## CEP76 (Centrosomal protein of 76 kDa), Homo sapiens [Q8TAP6]

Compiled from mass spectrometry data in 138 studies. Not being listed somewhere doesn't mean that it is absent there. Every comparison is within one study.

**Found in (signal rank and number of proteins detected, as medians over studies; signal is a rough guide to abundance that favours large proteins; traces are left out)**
* Purkinje cells; #1100 of 3400 (1 study)
* cerebellum; #1500 of 3700 (5 studies, 1100 to 2000)
* sperm; #1800 of 5000 (3 studies, 1400 to 2900)
* OCI-Ly1 cells; #2900 of 7900 (1 study)
* KM12 cells; #2800 of 6700 (1 study)
* SEM cells; #3200 of 8100 (1 study)
* SW480 cells; #3600 of 7900 (3 studies, 3400 to 4500)
* iPSC-derived cardiac cells; #3400 of 6800 (1 study)
* Huh7 cells; #4100 of 9800 (3 studies, 3700 to 5300)
* vertebra; #3200 of 5700 (1 study)
* HCT-15 cells; #3100 of 5400 (1 study)
* hESC-derived organoids; #3600 of 7200 (1 study)
* U937 cells; #3100 of 4700 (2 studies, 2000 to 4100)
* iPSC-derived cardiomyocytes; #4200 of 8600 (2 studies, 1400 to 6900)
* GP2d cells; #3700 of 6700 (1 study)
* Merkel cell carcinoma xenograft tumor (Homo sapiens with Mus musculus); #4700 of 11000 (1 study)
* HEK293 cells; #4100 of 7900 (10 studies, middle half 3400 to 4900)
* LM2 cells; #4000 of 7100 (1 study)
* COR-L24 cells; #4400 of 8500 (1 study)
* LX-2 cells; #4100 of 7300 (2 studies, 4000 to 4100)
* AML cells; #3600 of 5700 (1 study)
* U2OS cells; #4400 of 8000 (5 studies, 4000 to 6800)
* DLD-1 cells; #4600 of 8900 (3 studies, 4000 to 5800)
* iPSC-derived midbrain progenitor cells; #4000 of 6700 (1 study)
* SCaBER cells; #3700 of 5400 (1 study)
* SW620 cells; #4500 of 7900 (1 study)
* BT-474 cells; #4500 of 8000 (2 studies, 3600 to 5500)
* trophectoderm-like cells; #4700 of 8600 (1 study)
* induced pluripotent stem cells; #4500 of 7900 (4 studies, 4100 to 4900)
* 1321N1 cells; #5300 of 11000 (1 study)
* THP-1 cells; #4100 of 6400 (1 study)
* pelvis bone marrow; #3800 of 5500 (1 study)
* HAP1 cells; #4500 of 7600 (5 studies, 4300 to 5700)
* Flp-In 293 cells; #4500 of 7700 (1 study)
* medulloblastoma; #4700 of 8200 (1 study)
* lymphoma cell lines; #4900 of 9100 (1 study)
* medulloblastoma tumor; #4800 of 8300 (1 study)
* JJN-3 cells; #4800 of 8400 (1 study)
* cultured breast cell line; #4400 of 6900 (1 study)
* embryoid bodies; #4500 of 7200 (1 study)
* MDA-MB-468 cells; #5000 of 8800 (2 studies, 4600 to 5300)
* PC-3 cells; #4700 of 7500 (3 studies, 4300 to 5700)
* NCI-H660 cells; #5300 of 9500 (1 study)
* LS180 cells; #5700 of 11000 (1 study)
* T-ALL cells; #4700 of 7500 (1 study)
* umbilical vein endothelial cells; #4400 of 6500 (1 study)
* OPM-2 cells; #4900 of 8100 (1 study)
* A431 cells; #4900 of 8000 (2 studies, 4700 to 5100)
* U1 cells (Homo sapiens with Human immunodeficiency virus 1); #4400 of 6400 (1 study)
* MCF7 cells; #5200 of 8700 (2 studies, 4500 to 5800)
* MD55A3 cells; #4800 of 7700 (1 study)
* Jurkat cells; #4900 of 7700 (3 studies, 3900 to 5100)
* GAMG cells; #4800 of 7400 (1 study)
* embryonic stem cells; #5400 of 9300 (2 studies, 5300 to 5400)
* NCI-H2030 cells; #5000 of 7900 (1 study)
* SK-MEL-28 cells; #5800 of 11000 (1 study)
* NCI-H929 cells; #5200 of 8500 (1 study)
* colon organoids; #4900 of 7500 (1 study)
* HT-29 cells; #5000 of 8000 (2 studies, 3900 to 6200)
* MEG-01 cells; #4900 of 7400 (1 study)
* HEK293 Flp-In cells; #5300 of 8400 (1 study)
* MIA PaCa-2 cells; #5100 of 7800 (2 studies, 4700 to 5500)
* LP-1 cells; #5200 of 8100 (1 study)
* A549 cells; #5200 of 7900 (3 studies, 4200 to 5700)
* A2780 cells; #5000 of 7300 (1 study)
* KBM-7 cells; #5100 of 7500 (1 study)
* K562 cells; #5200 of 7700 (6 studies, 3000 to 5400)
* RC-K8 cells; #5200 of 7800 (1 study)
* LNCaP cells; #5500 of 8800 (1 study)
* HT-1080 cells; #5600 of 8900 (1 study)
* HCT116 cells; #5000 of 7200 (3 studies, 4000 to 5500)
* NALM-6 cells; #5400 of 8100 (1 study)
* prostate cancer cells; #5900 of 9600 (1 study)
* HEK293T cells; #5800 of 8700 (4 studies, 4600 to 6200)
* LPS141 cells; #5600 of 8200 (1 study)
* HepG2 cells; #5800 of 8700 (2 studies, 5100 to 6500)
* SK-MEL-2 cells; #5600 of 8000 (1 study)
* SH-SY5Y cells; #6000 of 9400 (3 studies, 4400 to 6600)
* MAST109 cells; #5800 of 8700 (1 study)
* Mast97 cells; #5900 of 8700 (1 study)
* D283 Med cells; #6200 of 9600 (1 study)
* foreskin fibroblasts; #6100 of 9000 (1 study)
* colorectal tumor; #6400 of 10000 (1 study)
* MDA-MB-231 cells; #6200 of 9300 (3 studies, 5000 to 6400)
* T-REx-293 cells; #6200 of 8900 (1 study)

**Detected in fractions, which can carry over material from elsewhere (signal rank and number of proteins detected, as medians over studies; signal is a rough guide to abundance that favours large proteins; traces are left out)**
* KE-37 cells, centrosomes; #530 of 3000 (1 study)

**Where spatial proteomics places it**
* cytosol, including cytoskeleton; HCC827 cells, NCI-H322 cells
* nucleus (UniProt gives cytoplasm and cytoskeleton); U2OS cells
* nucleosol (UniProt gives cytoplasm and cytoskeleton); HCC827 cells

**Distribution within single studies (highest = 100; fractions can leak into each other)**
* SUM149PT cells 100, HCC38 cells 72, MDA-MB-157 cells 66, HCC1143 cells 65, down to T47D cells 49
* COR-L24 cells 100, TT cells 16, KYSE-270 cells 16, SU.86.86 cells 2

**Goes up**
* 14 days of differentiation (PBS) vs undifferentiated — human neural stem cells differentiated in culture for 14 days vs human neural stem cells in culture — 2.8× (n=3)
* day 1 vs day 0 of neuronal differentiation — H9 human embryonic stem cells differentiating into induced neurons by NGN2 induction — 1.6× (n=2)
* day 2 vs day 0 of neuronal differentiation — H9 human embryonic stem cells differentiating into induced neurons by NGN2 induction — 1.3× (n=2)
* iPSC 201B7 vs parental dermal fibroblasts — human induced pluripotent stem cells 201B7 vs human dermal fibroblasts HDF1388 in culture — quantified only in iPSC (n=3)
* large cell neuroendocrine carcinoma vs adenocarcinoma — early-stage non-small cell lung cancer tumours — 1.4× (n=10)
* 48 h after enzymatic dissociation vs undissociated monolayer — human induced pluripotent stem cell-derived retinal pigment epithelium monolayers — 1.3× (n=3)

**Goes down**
* CR-1-31-B (10 nM, 36 h) vs DMSO — human A375 melanoma cells — quantified only in A375 DMSO (n=4)
* cortical organoids (IDMA medium) vs undifferentiated iPSCs — 10-week cortical organoids differentiated from human induced pluripotent stem cells vs human induced pluripotent stem cells (UCLiOO017-A-1 line) — quantified only in iPSC (n=3)
* BI03058451 (1 µM, 24 h) vs DMSO — human HEK293 cells — 1.6× (n=3)
* cycloheximide (100 µg/ml, 24 h) vs DMSO — human HEK293 cells — 1.6× (n=3)
* CC-885 (1 µM, 24 h) vs DMSO — human HEK293 cells — 1.6× (n=3)
* hypoxia (1% O2, 1 week) vs normoxia (21% O2) — human HEK293 wild-type cells — 1.5× (n=3)
* doxycycline-induced SPG7 E409Q vs uninduced (DMSO) — human HEK cells with inducible His-tagged SPG7 — 2.2× (n=5)
* chronic heat stress 39 °C for 4 days vs 37 °C, Hsp90α knockout — human HEK293T cells — 1.6× (n=3)
* chronic heat stress 39 °C for 4 days vs 37 °C, Hsp90β knockout — human HEK293T cells — 1.8× (n=3)
* PHD2 and GSTP1 double knockout vs control — human HT29 colorectal cancer cells — 1.8× (n=3)
* Inflachromene (5 days) vs untreated — proliferative early-passage human IMR90 lung fibroblasts — 1.8× (n=3)
* serum starvation (0.01% FBS, 1 day) vs complete medium — proliferative early-passage human IMR90 lung fibroblasts — 1.8× (n=3)
* induced hepatocytes vs iPSCs, both control — induced hepatocytes differentiated from human iPSCs in culture vs human induced pluripotent stem cells — quantified only in iPSC control (n=5)
* day 14 of neuronal induction vs undifferentiated iPSCs — human iPSC-derived cells carrying doxycycline-inducible NGN2, cultured feeder-free — 2.8× (n=3)
* day 60 vs day 5 of maturation, cTnC D65A mutant — human iPSC-derived cardiomyocytes — 4.4× (n=3)
* day 17 of differentiation vs day 0 — human induced pluripotent stem cells differentiated into keratinocytes in culture — 1.6× (n=5)
* day 14 of neuronal differentiation vs undifferentiated iPSCs — human KOLF2.1J iPSCs differentiated into neurons in culture — 1.8× (n=5)
* day 21 of neuronal differentiation vs undifferentiated iPSCs — human KOLF2.1J iPSCs differentiated into neurons in culture — 1.8× (n=5)
* day 28 of neuronal differentiation vs undifferentiated iPSCs — human KOLF2.1J iPSCs differentiated into neurons in culture — 2.1× (n=5)
* apical-out suspension culture vs Matrigel culture, both in differentiation medium for 6 days — human jejunal enteroids derived from adult stem cells — quantified only in Matrigel enteroids (n=4)
* erdafitinib-resistant vs parental — human JMSU1 bladder cancer cells — 1.5× (n=3)
* compound T (48 h) vs DMSO — human LNCaP cells — quantified only in LNCaP DMSO (n=3)
* palbociclib (7 days) vs DMSO, in serum-containing medium — human MDA-MB-231 breast cancer cells — 1.8× (n=2)
* palbociclib (7 days) vs DMSO, serum-free medium for the last 24 h — human MDA-MB-231 breast cancer cells — 1.8× (n=3)
* radioresistant vs parental (radiosensitive) — human MDA-MB-231 triple-negative breast cancer cells — quantified only in parental (n=3)
* palbociclib (24 h) vs DMSO — human MM.1S multiple myeloma cells — 1.4× (n=2)
* doxycycline-induced CDS2 knockout vs DMSO vehicle — human OMM2.5 uveal melanoma cells expressing Cas9 with a doxycycline-inducible CDS2 sgRNA — 1.4× (n=3)
* 5 uM brequinar (24 h) vs DMSO — human PaTu-8988T pancreatic cancer cells — 1.5× (n=3)
* compound T (48 h) vs DMSO — human PC3 cells — 2.1× (n=3)
* ZNF217 knockout vs wild type — human RC-K8 lymphoma cell clones — 1.3× (n=4)
* differentiation for 10 days vs undifferentiated, wild type — human SH-SY5Y neuroblastoma cells — 3.2× (n=3)
* DON vs untreated — human U937 promonocytic cells — 1.3× (n=3)
* DON plus prostratin vs untreated — human U937 promonocytic cells — 1.3× (n=3)

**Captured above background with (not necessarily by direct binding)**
* FLAG-USP19 pull-down vs FLAG-MXRA8 pull-down — anti-FLAG pull-downs from human HEK293T cells — 2.9× (n=4)
* EV RNA-tagged pull-down vs control, 3 h co-incubation — RNA-binding protein pull-downs from human Jurkat T cells co-incubated with EVs from RBE cells — quantified only in EV RNA 3 h (n=3)
* EV RNA-tagged pull-down vs control, 5 h co-incubation — RNA-binding protein pull-downs from human Jurkat T cells co-incubated with EVs from RBE cells — quantified only in EV RNA 5 h (n=3)

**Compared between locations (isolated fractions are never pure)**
* FOXJ1-positive vs FOXJ1-negative epithelium — laser-microdissected epithelial cells from human fallopian tube lesions and high-grade serous carcinoma — 2.3× higher (n=25)

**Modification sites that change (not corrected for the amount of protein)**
* S83 phosphorylation (Q8TAP6): 30 min anti-IgM stimulation vs unstimulated, both with DMSO solvent — human BL-2 Burkitt lymphoma cells — 1.7× higher (n=2)
* S83 phosphorylation (Q8TAP6): 10% serum (10 min) vs untreated — human DLD-1 cells — 1.7× higher (n=4)
* S83 phosphorylation (Q8TAP6): MRTX1257 (24 h) vs DMSO — human NCI-H358 lung cancer cells — 1.6× lower (n=4)
* S83 phosphorylation (Q8TAP6): activation for 18 h vs unstimulated — human Jurkat T cells — 1.6× higher (n=3)
* S83 phosphorylation (Q8TAP6): MRTX1257 (24 h) vs DMSO — human MIA PaCa-2 pancreatic cancer cells — 1.6× lower (n=4)